== Head metabolites after glial Ak1 knockdown in alpha-synuclein Drosophila melanogaster ==

In a fly model of Parkinson's disease, human alpha-synuclein is expressed in neurons. Here adenylate kinase 1 (Ak1), an enzyme that interconverts ATP and AMP with two ADP, was additionally knocked down by RNAi in glia. Whole adult heads of these flies were compared with heads of alpha-synuclein flies without the knockdown.

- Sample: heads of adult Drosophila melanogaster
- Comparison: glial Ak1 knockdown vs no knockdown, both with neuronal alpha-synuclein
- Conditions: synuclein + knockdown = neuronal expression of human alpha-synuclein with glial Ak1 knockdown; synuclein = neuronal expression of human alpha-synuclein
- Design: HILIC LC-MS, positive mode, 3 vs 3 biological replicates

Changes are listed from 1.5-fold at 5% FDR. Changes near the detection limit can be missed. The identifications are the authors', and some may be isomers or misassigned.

Of 263 compounds tested, 9 were higher and 3 lower in “synuclein + knockdown” than in “synuclein”.

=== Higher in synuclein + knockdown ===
metabolite	fold	replicates_agreeing
GlcCer 18:1;O2/20:0	6.6x	3/3
Allantoin	6x	3/3
Putrescine	2.3x	3/3
GlcCer 18:1;O2/18:0	2.3x	3/3
N-Acetylserotonin	2.1x	3/3
N-Acetylarginine	1.9x	3/3
N2,N2-Dimethylguanosine	1.8x	3/3
Methionine sulfoxide	1.7x	3/3
1-Methylhistamine	1.6x	3/3

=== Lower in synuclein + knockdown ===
molecule	fold	replicates_agreeing
Serotonin	35x	2/2
N-Acetylaspartic acid	2.6x	3/3
PC P-34:2 or PC O-34:3	2x	3/3

The increases in glucosylceramides, putrescine, N-acetylserotonin and N2,N2-dimethylguanosine match those seen with the knockdown in control flies. Serotonin falls very steeply, which points to an effect on monoamine handling. Allantoin, a product of purine breakdown, rises.